ecpas (Ecm29 proteasome adaptor and scaffold), Danio rerio

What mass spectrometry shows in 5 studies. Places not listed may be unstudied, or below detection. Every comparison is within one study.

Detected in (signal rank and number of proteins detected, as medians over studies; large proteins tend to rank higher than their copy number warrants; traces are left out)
• gastrointestinal tract	#250 of 1700 (1 study)
• sperm	#430 of 4700 (1 study)
• embryo	#1200 of 3800 (1 study)
• PAC2 cells	#1700 of 6400 (1 study)
• liver	#3000 of 5200 (1 study)